== PPP1R16A Protein phosphatase 1 regulatory subunit 16A in Homo sapiens [Q96I34] ==

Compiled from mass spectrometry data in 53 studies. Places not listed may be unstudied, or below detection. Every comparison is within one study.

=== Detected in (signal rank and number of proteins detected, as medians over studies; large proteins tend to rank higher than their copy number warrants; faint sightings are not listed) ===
  kidney tubules; no. 2700 of 5000 (1 study)
  BT-20 cells; no. 3200 of 6000 (2 studies, 1900 to 4500)
  CA1 region of hippocampus; no. 3000 of 5300 (1 study)
  hippocampus; no. 3100 of 5300 (1 study)
  prefrontal cortex; no. 4000 of 8500 (1 study)
  intestinal organoid monolayers (Homo sapiens with microbial community); no. 3600 of 6300 (1 study)
  A549 cells; no. 4300 of 8600 (2 studies, 4200 to 4400)
  ARPE-19 cells; no. 4400 of 8300 (1 study)
  NCI-H660 cells; no. 4800 of 9500 (1 study)
  colon goblet cells; no. 4300 of 6800 (1 study)
  22Rv1 cells; no. 4100 of 6100 (2 studies, 3300 to 4900)
  PC-3 cells; no. 4700 of 7500 (3 studies, 4400 to 5700)
  MCF10A cells; no. 4400 of 6300 (1 study)
  HCT116 cells; no. 4700 of 7000 (6 studies, 3300 to 7100)
  MCF-7 cells; no. 4800 of 7400 (5 studies, 2400 to 5800)
  BT-549 cells; no. 4800 of 7000 (1 study)
  colon organoids; no. 5000 of 7500 (1 study)
  iPSC-derived cardiomyocytes; no. 6200 of 11000 (1 study)
  iPSC-derived macrophages; no. 5700 of 9100 (1 study)
  iPSC-derived neural cells; no. 5400 of 8300 (1 study)
  SW1463 cells; no. 5800 of 8600 (1 study)
  MDA-MB-231 cells; no. 6200 of 9500 (2 studies)
  LNCaP cells; no. 6100 of 8800 (1 study)
  Huh7 cells; no. 7100 of 11000 (1 study)
  MDA-MB-468 cells; no. 7100 of 11000 (1 study)
  LS180 cells; no. 7400 of 11000 (1 study)

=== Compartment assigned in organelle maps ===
  plasma membrane; U2OS cells, THP-1 cells, iNeurons, A549 cells

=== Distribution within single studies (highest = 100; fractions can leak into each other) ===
  ovary cancer cell lines 100, stomach cancer cell lines 94, bone cancer cell lines 94, autonomic ganglia cancer cell lines 83, down to haematopoietic and lymphoid cancer cell lines 39
  HCC1419 cells 100, HCC1143 cells 56, T47D cells 36, MCF7 cells 33, down to SUM149PT cells 21
  SUP-B15 cells 100, MHH-CALL-3 cells 81, Kasumi-2 cells 77, ALL-PO cells 71, down to COG-LL-394h cells 36

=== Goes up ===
  ITM2B knockdown vs control [migrasomes purified from human 786-O renal carcinoma cells]: 1.7x (n=3)
  CB093 (24 h) vs DMSO [human HCT-116 colon cancer cells]: 1.7x (n=4)
  PHD2 and GSTP1 double knockout vs control [human HT29 colorectal cancer cells]: 1.7x (n=3)
  day 7 of neuronal induction vs undifferentiated iPSCs [human iPSC-derived cells carrying doxycycline-inducible NGN2, cultured feeder-free]: 1.7x (n=3)
  day 14 of neuronal induction vs undifferentiated iPSCs [human iPSC-derived cells carrying doxycycline-inducible NGN2, cultured feeder-free]: 3.5x (n=3)
  day 9 of differentiation vs day 0 iPSCs [human Ff-I01 iPSCs differentiated into hepatocyte-like cells in 2D culture]: 1.6x (n=3)
  day 13 of differentiation vs day 0 iPSCs [human Ff-I01 iPSCs differentiated into hepatocyte-like cells in 2D culture]: 1.7x (n=3)
  erdafitinib-resistant vs parental [human JMSU1 bladder cancer cells]: 2x (n=3)
  palbociclib (7 days) vs DMSO, in serum-containing medium [human MDA-MB-231 breast cancer cells]: 1.5x (n=2)
  RMC-7977 (168 h) vs DMSO [human PANC-1 pancreatic cancer cells]: 1.7x (n=3)
  5 uM brequinar (24 h) vs DMSO [human PaTu-8902 pancreatic cancer cells]: 1.4x (n=3)
  PC3 prostate cancer cells vs benign RWPE-1 cells, both in MEM [human PC3 prostate cancer cells vs human RWPE-1 benign prostate epithelial cells]: 2.8x (n=3)
  differentiation for 10 days vs undifferentiated, wild type [human SH-SY5Y neuroblastoma cells]: 1.6x (n=3)

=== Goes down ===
  BRG1 knockout after 8 months vs early time point [human HCT116 colorectal cancer cells]: 1.5x (n=2)
  JC polyomavirus infection (day 14) vs mock infection [small extracellular vesicles from the supernatant of human iPSC-derived astrocytes]: 1.6x (n=4)
  JC polyomavirus infection (day 21) vs mock infection [small extracellular vesicles from the supernatant of human iPSC-derived astrocytes]: 2.1x (n=4)
  JC polyomavirus infection (day 28) vs mock infection [small extracellular vesicles from the supernatant of human iPSC-derived astrocytes]: 2x (n=4)
  HSV-1 (MOI 1, 5 days) vs mock infection [human iPSC-derived (KOLF2.1J) neurons differentiated for 21 days]: 1.5x (n=3)
  100 nM crenolanib vs DMSO control [extracellular vesicles secreted by human MOLM-14 acute myeloid leukemia cells]: 2x (n=3)
  10 nM crenolanib plus 50 nM HPI-1 vs DMSO control [extracellular vesicles secreted by human MOLM-14 acute myeloid leukemia cells]: 1.6x (n=3)

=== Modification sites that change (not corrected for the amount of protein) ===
  S418 phosphorylation (Q96I34): MRTX1257 (72 h) vs DMSO [human NCI-H358 lung cancer cells]: 1.3x higher (n=4)
  S433 phosphorylation (Q96I34): 10% serum (10 min) vs untreated [human BT-474 cells]: 2.8x lower (n=4)
  S433 phosphorylation (Q96I34): 10% serum (10 min) vs untreated [human ML-1 cells]: 1.7x higher (n=4)